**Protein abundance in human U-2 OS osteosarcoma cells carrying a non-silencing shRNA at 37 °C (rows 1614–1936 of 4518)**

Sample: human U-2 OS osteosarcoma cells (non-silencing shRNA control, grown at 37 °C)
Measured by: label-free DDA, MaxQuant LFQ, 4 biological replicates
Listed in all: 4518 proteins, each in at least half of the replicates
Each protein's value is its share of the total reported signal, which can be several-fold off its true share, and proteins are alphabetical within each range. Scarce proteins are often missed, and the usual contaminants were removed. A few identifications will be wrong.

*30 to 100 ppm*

| Gene | Protein |
| --- | --- |
| AATF | Protein AATF |
| ABCD3 | ATP-binding cassette sub-family D member 3 |
| ACBD3 | Golgi resident protein GCP60 |
| ACOT13 | Acyl-coenzyme A thioesterase 13 |
| ACOT9 | Acyl-coenzyme A thioesterase 9, mitochondrial |
| ACSL1 | Long-chain-fatty-acid--CoA ligase 1 |
| ACTR1B | Beta-centractin |
| ACY1 | Aminoacylase-1 |
| ADD3 | Gamma-adducin |
| ADPRS | ADP-ribosylhydrolase ARH3 |
| AGPS | Alkyldihydroxyacetonephosphate synthase, peroxisomal |
| AK1 | Adenylate kinase isoenzyme 1 |
| AKAP12 | A-kinase anchor protein 12 |
| ALDH9A1 | 4-trimethylaminobutyraldehyde dehydrogenase |
| ANKRD17 | Ankyrin repeat domain-containing protein 17 |
| AP2S1 | AP-2 complex subunit sigma |
| AP3M1 | AP-3 complex subunit mu-1 |
| APOBEC3B | DNA dC->dU-editing enzyme APOBEC-3B |
| AQR | RNA helicase aquarius |
| ARF5 | ADP-ribosylation factor 5 |
| ARF6 | ADP-ribosylation factor 6 |
| ARL1 | ADP-ribosylation factor-like protein 1 |
| ARMT1 | Damage-control phosphatase ARMT1 |
| ASAH1 | Acid ceramidase |
| ASL | Argininosuccinate lyase |
| ATG3 | Ubiquitin-like-conjugating enzyme ATG3 |
| ATL2 | Atlastin-2 |
| ATOX1 | Copper transport protein ATOX1 |
| ATP5MF | ATP synthase F(0) complex subunit f, mitochondrial |
| ATP5MK | ATP synthase F(0) complex subunit k, mitochondrial |
| ATP6V0D1 | V-type proton ATPase subunit d 1 |
| BAIAP2 | BAR/IMD domain-containing adapter protein 2 |
| BCAM | Basal cell adhesion molecule |
| BCAS2 | Pre-mRNA-splicing factor SPF27 |
| BOLA2 | BolA-like protein 2 |
| BPNT1 | 3'(2'),5'-bisphosphate nucleotidase 1 |
| BROX | BRO1 domain-containing protein BROX |
| CAPG | Macrophage-capping protein |
| CAPZA2 | F-actin-capping protein subunit alpha-2 |
| CARM1 | Histone-arginine methyltransferase CARM1 |
| CBX5 | Chromobox protein homolog 5 |
| CCDC47 | PAT complex subunit CCDC47 |
| CCDC50 | Coiled-coil domain-containing protein 50 |
| CD276 | CD276 antigen |
| CD99 | CD99 antigen |
| CDK5RAP3 | CDK5 regulatory subunit-associated protein 3 |
| CHLSN | Protein cholesin |
| CHMP5 | Charged multivesicular body protein 5 |
| CISD2 | CDGSH iron-sulfur domain-containing protein 2 |
| CLASP1 | CLIP-associating protein 1 |
| CLIP1 | CAP-Gly domain-containing linker protein 1 |
| CLPTM1L | Lipid scramblase CLPTM1L |
| CLPX | ATP-dependent clpX-like chaperone, mitochondrial |
| CNPY2 | Protein canopy homolog 2 |
| COASY | Bifunctional coenzyme A synthase |
| COPG2 | Coatomer subunit gamma-2 |
| COPS6 | COP9 signalosome complex subunit 6 |
| COPS7A | COP9 signalosome complex subunit 7a |
| COPZ1 | Coatomer subunit zeta-1 |
| CPNE1 | Copine-1 |
| CPSF3 | Cleavage and polyadenylation specificity factor subunit 3 |
| CRK | Adapter molecule crk |
| CSNK1A1 | Casein kinase I isoform alpha |
| CSTF1 | Cleavage stimulation factor subunit 1 |
| CTNNBL1 | Beta-catenin-like protein 1 |
| CUL2 | Cullin-2 |
| CUL3 | Cullin-3 |
| CUL5 | Cullin-5 |
| CXADR | Coxsackievirus and adenovirus receptor |
| CYB5A | Cytochrome b5 |
| DAG1 | Dystroglycan 1 |
| DAZAP1 | DAZ-associated protein 1 |
| DCTN3 | Dynactin subunit 3 |
| DDRGK1 | DDRGK domain-containing protein 1 |
| DDX50 | ATP-dependent RNA helicase DDX50 |
| DDX54 | ATP-dependent RNA helicase DDX54 |
| DDX56 | Probable ATP-dependent RNA helicase DDX56 |
| DENR | Density-regulated protein |
| DHX16 | Pre-mRNA-splicing factor ATP-dependent RNA helicase DHX16 |
| DHX36 | ATP-dependent DNA/RNA helicase DHX36 |
| DHX38 | Pre-mRNA-splicing factor ATP-dependent RNA helicase PRP16 |
| DMAC2L | ATP synthase subunit s, mitochondrial |
| DNASE2 | Deoxyribonuclease-2-alpha |
| DNMT1 | DNA (cytosine-5)-methyltransferase 1 |
| DNPEP | Aspartyl aminopeptidase |
| DPM1 | Dolichol-phosphate mannosyltransferase subunit 1 |
| DPY30 | Protein dpy-30 homolog |
| DR1 | Protein Dr1 |
| DTX3L | E3 ubiquitin-protein ligase DTX3L |
| DYNLRB1 | Dynein light chain roadblock-type 1 |
| ECE1 | Endothelin-converting enzyme 1 |
| EEF1E1 | Eukaryotic translation elongation factor 1 epsilon-1 |
| EFL1 | Elongation factor-like GTPase 1 |
| EIF1AX/EIF1AY | Eukaryotic translation initiation factor 1A, X-chromosomal |
| EIF2B3 | Translation initiation factor eIF2B subunit gamma |
| EIF2B4 | Translation initiation factor eIF2B subunit delta |
| EIF2B5 | Translation initiation factor eIF2B subunit epsilon |
| EMG1 | Ribosomal RNA small subunit methyltransferase NEP1 |
| ENOPH1 | Enolase-phosphatase E1 |
| EXOC4 | Exocyst complex component 4 |
| EXOC7 | Exocyst complex component 7 |
| EXOSC10 | Exosome complex component 10 |
| EXOSC2 | Exosome complex component RRP4 |
| FAF1 | FAS-associated factor 1 |
| FAHD1 | Oxaloacetate tautomerase FAHD1, mitochondrial |
| FAHD2A | Oxaloacetate tautomerase FAHD2A, mitochondrial |
| FAM98A | Protein FAM98A |
| FBXO22 | F-box only protein 22 |
| FECH | Ferrochelatase, mitochondrial |
| FHL1 | Four and a half LIM domains protein 1 |
| FIS1 | Mitochondrial fission 1 protein |
| FKBP5 | Peptidyl-prolyl cis-trans isomerase FKBP5 |
| FUCA1 | Tissue alpha-L-fucosidase |
| FUCA2 | Plasma alpha-L-fucosidase |
| GALNT7 | N-acetylgalactosaminyltransferase 7 |
| GFM1 | Elongation factor G, mitochondrial |
| GM2A | Ganglioside GM2 activator |
| GNAS | Guanine nucleotide-binding protein G(s) subunit alpha isoforms short |
| GOLGA2 | Golgin subfamily A member 2 |
| GSDMD | Gasdermin-D |
| GSDME | Gasdermin-E |
| GSTT1 | Glutathione S-transferase theta-1 |
| HAPLN1 | Hyaluronan and proteoglycan link protein 1 |
| HEBP2 | Heme-binding protein 2 |
| HERC4 | Probable E3 ubiquitin-protein ligase HERC4 |
| HGS | Hepatocyte growth factor-regulated tyrosine kinase substrate |
| HIP1R | Huntingtin-interacting protein 1-related protein |
| HMOX2 | Heme oxygenase 2 |
| HNRNPLL | Heterogeneous nuclear ribonucleoprotein L-like |
| HPSE | Heparanase |
| HTRA2 | Serine protease HTRA2, mitochondrial |
| IDH2 | Isocitrate dehydrogenase [NADP], mitochondrial |
| IFT25 | Intraflagellar transport protein 25 homolog |
| IGBP1 | Immunoglobulin-binding protein 1 |
| IPO4 | Importin-4 |
| IPO8 | Importin-8 |
| ISOC1 | Isochorismatase domain-containing protein 1 |
| IVD | Isovaleryl-CoA dehydrogenase, mitochondrial |
| JUP | Junction plakoglobin |
| KHDRBS3 | KH domain-containing, RNA-binding, signal transduction-associated protein 3 |
| KIF11 | Kinesin-like protein KIF11 |
| KIF2A | Kinesin-like protein KIF2A |
| KIF2C | Kinesin-like protein KIF2C |
| KPNA1 | Importin subunit alpha-5 |
| LAMC1 | Laminin subunit gamma-1 |
| LAMTOR1 | Ragulator complex protein LAMTOR1 |
| LANCL1 | Glutathione S-transferase LANCL1 |
| LBR | Delta(14)-sterol reductase LBR |
| LIG1 | DNA ligase 1 |
| LIN7C | Protein lin-7 homolog C |
| LMCD1 | LIM and cysteine-rich domains protein 1 |
| LPP | Lipoma-preferred partner |
| LRRC40 | Leucine-rich repeat-containing protein 40 |
| LRRFIP1 | Leucine-rich repeat flightless-interacting protein 1 |
| LSM2 | U6 snRNA-associated Sm-like protein LSm2 |
| LUC7L3 | Luc7-like protein 3 |
| LYAR | Cell growth-regulating nucleolar protein |
| LYPLA1 | Acyl-protein thioesterase 1 |
| MAGEC1 | Melanoma-associated antigen C1 |
| MAN2A1 | Alpha-mannosidase 2 |
| MAP1S | Microtubule-associated protein 1S |
| MAP2K1 | Dual specificity mitogen-activated protein kinase kinase 1 |
| MCCC2 | Methylcrotonoyl-CoA carboxylase beta chain, mitochondrial |
| MDN1 | Midasin |
| MEMO1 | Protein MEMO1 |
| METAP1 | Methionine aminopeptidase 1 |
| MRPL19 | Large ribosomal subunit protein bL19m |
| MRPL28 | Large ribosomal subunit protein bL28m |
| MRPL38 | Large ribosomal subunit protein mL38 |
| MRPL39 | Large ribosomal subunit protein mL39 |
| MRPS23 | Small ribosomal subunit protein mS23 |
| MRPS5 | Small ribosomal subunit protein uS5m |
| MRPS9 | Small ribosomal subunit protein uS9m |
| MTCH1 | Mitochondrial carrier homolog 1 |
| MTOR | Serine/threonine-protein kinase mTOR |
| MYCBP | c-Myc-binding protein |
| MYO1B | Unconventional myosin-Ib |
| NAA10 | N-alpha-acetyltransferase 10 |
| NAA50 | N-alpha-acetyltransferase 50 |
| NAPG | Gamma-soluble NSF attachment protein |
| NAXE | NAD(P)H-hydrate epimerase |
| NCSTN | Nicastrin |
| NDUFA13 | NADH dehydrogenase [ubiquinone] 1 alpha subcomplex subunit 13 |
| NDUFA8 | NADH dehydrogenase [ubiquinone] 1 alpha subcomplex subunit 8 |
| NDUFAF2 | NADH dehydrogenase [ubiquinone] 1 alpha subcomplex assembly factor 2 |
| NEDD8 | Ubiquitin-like protein NEDD8 |
| NELFB | Negative elongation factor B |
| NGDN | Neuroguidin |
| NHERF1 | Na(+)/H(+) exchange regulatory cofactor NHE-RF1 |
| NIT2 | Omega-amidase NIT2 |
| NME3 | Nucleoside diphosphate kinase 3 |
| NOC2L | Nucleolar complex protein 2 homolog |
| NOC3L | Nucleolar complex protein 3 homolog |
| NOC4L | Nucleolar complex protein 4 homolog |
| NOL6 | Nucleolar protein 6 |
| NRBP1 | Nuclear receptor-binding protein |
| NT5C | 5'(3')-deoxyribonucleotidase, cytosolic type |
| NT5DC2 | 5'-nucleotidase domain-containing protein 2 |
| NUCB1 | Nucleobindin-1 |
| NUP210 | Nuclear pore membrane glycoprotein 210 |
| NUP50 | Nuclear pore complex protein Nup50 |
| NUP85 | Nuclear pore complex protein Nup85 |
| OGT | UDP-N-acetylglucosamine--peptide N-acetylglucosaminyltransferase 110 kDa subunit |
| OSBP | Oxysterol-binding protein 1 |
| OSBPL10 | Oxysterol-binding protein-related protein 10 |
| PAFAH1B1 | Platelet-activating factor acetylhydrolase IB subunit beta |
| PALM2AKAP2 | PALM2-AKAP2 fusion protein |
| PARVA | Alpha-parvin |
| PBDC1 | Protein PBDC1 |
| PDCD10 | Programmed cell death protein 10 |
| PDE12 | 2',5'-phosphodiesterase 12 |
| PDLIM5 | PDZ and LIM domain protein 5 |
| PELP1 | Proline-, glutamic acid- and leucine-rich protein 1 |
| PGRMC2 | Membrane-associated progesterone receptor component 2 |
| PIN4 | Peptidyl-prolyl cis-trans isomerase NIMA-interacting 4 |
| PITPNA | Phosphatidylinositol transfer protein alpha isoform |
| PLPBP | Pyridoxal phosphate homeostasis protein |
| PLS1 | Plastin-1 |
| PMPCB | Mitochondrial-processing peptidase subunit beta |
| PMVK | Phosphomevalonate kinase |
| POLDIP3 | Polymerase delta-interacting protein 3 |
| POLR2A | DNA-directed RNA polymerase II subunit RPB1 |
| PPA2 | Inorganic pyrophosphatase 2, mitochondrial |
| PPIH | Peptidyl-prolyl cis-trans isomerase H |
| PPME1 | Protein phosphatase methylesterase 1 |
| PPP1R12A | Protein phosphatase 1 regulatory subunit 12A |
| PRKACA | cAMP-dependent protein kinase catalytic subunit alpha |
| PRKAR1A | cAMP-dependent protein kinase type I-alpha regulatory subunit |
| PRPF4 | U4/U6 small nuclear ribonucleoprotein Prp4 |
| PTPN12 | Tyrosine-protein phosphatase non-receptor type 12 |
| PTRHD1 | Putative peptidyl-tRNA hydrolase PTRHD1 |
| PURB | Transcriptional regulator protein Pur-beta |
| QNG1 | Queuosine 5'-phosphate N-glycosylase/hydrolase |
| QPRT | Nicotinate-nucleotide pyrophosphorylase [carboxylating] |
| RAB34 | Ras-related protein Rab-34 |
| RAB35 | Ras-related protein Rab-35 |
| RAI14 | Ankycorbin |
| RAP1GDS1 | Rap1 GTPase-GDP dissociation stimulator 1 |
| RAP2B | Ras-related protein Rap-2b |
| RAVER1 | Ribonucleoprotein PTB-binding 1 |
| RBBP6 | E3 ubiquitin-protein ligase RBBP6 |
| RBM12B | RNA-binding protein 12B |
| RBM28 | RNA-binding protein 28 |
| RECQL5 | ATP-dependent DNA helicase Q5 |
| RFC3 | Replication factor C subunit 3 |
| RNH1 | Ribonuclease inhibitor |
| RPA3 | Replication protein A 14 kDa subunit |
| RPF2 | Ribosome production factor 2 homolog |
| RPS6KA3 | Ribosomal protein S6 kinase alpha-3 |
| RRAS | Ras-related protein R-Ras |
| RRP9 | U3 small nucleolar RNA-interacting protein 2 |
| RRS1 | Ribosome biogenesis regulatory protein homolog |
| SART3 | Spliceosome associated factor 3, U4/U6 recycling protein |
| SCPEP1 | Retinoid-inducible serine carboxypeptidase |
| SEC16A | Protein transport protein Sec16A |
| SEC23IP | SEC23-interacting protein |
| SEC61B | Protein transport protein Sec61 subunit beta |
| SEC63 | Translocation protein SEC63 homolog |
| SEPTIN5 | Septin-5 |
| SF3A2 | Splicing factor 3A subunit 2 |
| SF3B5 | Splicing factor 3B subunit 5 |
| SGTA | Small glutamine-rich tetratricopeptide repeat-containing protein alpha |
| SH3GL1 | Endophilin-A2 |
| SH3KBP1 | SH3 domain-containing kinase-binding protein 1 |
| SKIC2 | Superkiller complex protein 2 |
| SKIC3 | Superkiller complex protein 3 |
| SLC12A7 | Solute carrier family 12 member 7 |
| SLC1A5 | Neutral amino acid transporter B(0) |
| SLC25A11 | Mitochondrial 2-oxoglutarate/malate carrier protein |
| SLC7A5 | Large neutral amino acids transporter small subunit 1 |
| SMARCE1 | SWI/SNF-related matrix-associated actin-dependent regulator of chromatin subfamily E member 1 |
| SNTB2 | Beta-2-syntrophin |
| SNX5 | Sorting nexin-5 |
| SNX6 | Sorting nexin-6 |
| SPAG9 | C-Jun-amino-terminal kinase-interacting protein 4 |
| SPC24 | Kinetochore protein Spc24 |
| SPCS3 | Signal peptidase complex subunit 3 |
| SRP9 | Signal recognition particle 9 kDa protein |
| SRRM1 | Serine/arginine repetitive matrix protein 1 |
| SRSF11 | Serine/arginine-rich splicing factor 11 |
| SRSF5 | Serine/arginine-rich splicing factor 5 |
| STAG1 | Cohesin subunit SA-1 |
| STAMBP | STAM-binding protein |
| STK24 | Serine/threonine-protein kinase 24 |
| STXBP3 | Syntaxin-binding protein 3 |
| SUCLA2 | Succinate--CoA ligase [ADP-forming] subunit beta, mitochondrial |
| SUMO1 | Small ubiquitin-related modifier 1 |
| SVIL | Supervillin |
| SYPL1 | Synaptophysin-like protein 1 |
| TEX10 | Testis-expressed protein 10 |
| TFIP11 | Tuftelin-interacting protein 11 |
| THUMPD1 | THUMP domain-containing protein 1 |
| TICAM2/TMED7 | TIR domain-containing adapter molecule 2 |
| TIMM13 | Mitochondrial import inner membrane translocase subunit Tim13 |
| TIMM50 | Mitochondrial import inner membrane translocase subunit TIM50 |
| TMEM109 | Voltage-gated monoatomic cation channel TMEM109 |
| TMEM205 | Transmembrane protein 205 |
| TOMM20 | Mitochondrial import receptor subunit TOM20 homolog |
| TOMM22 | Mitochondrial import receptor subunit TOM22 homolog |
| TOR1AIP1 | Torsin-1A-interacting protein 1 |
| TRIO | Triple functional domain protein |
| TRIP10 | Cdc42-interacting protein 4 |
| TRIP13 | Pachytene checkpoint protein 2 homolog |
| TRMT112 | Multifunctional methyltransferase subunit TRM112-like protein |
| TRMT61A | tRNA (adenine(58)-N(1))-methyltransferase catalytic subunit TRMT61A |
| TST | Thiosulfate sulfurtransferase |
| TTN | Titin |
| UAP1 | UDP-N-acetylhexosamine pyrophosphorylase |
| UBE2O | (E3-independent) E2 ubiquitin-conjugating enzyme |
| UBE2Q1 | Ubiquitin-conjugating enzyme E2 Q1 |
| UBR5 | E3 ubiquitin-protein ligase UBR5 |
| UCHL3 | Ubiquitin carboxyl-terminal hydrolase isozyme L3 |
| UPP1 | Uridine phosphorylase 1 |
| UTP14A | U3 small nucleolar RNA-associated protein 14 homolog A |
| UTP15 | U3 small nucleolar RNA-associated protein 15 homolog |
| UTRN | Utrophin |
| VAC14 | Protein VAC14 homolog |
| WAPL | Wings apart-like protein homolog |
| WBP11 | WW domain-binding protein 11 |
| WDR36 | WD repeat-containing protein 36 |
| YES1 | Tyrosine-protein kinase Yes |
| ZNF185 | Zinc finger protein 185 |
| ZNF326 | DBIRD complex subunit ZNF326 |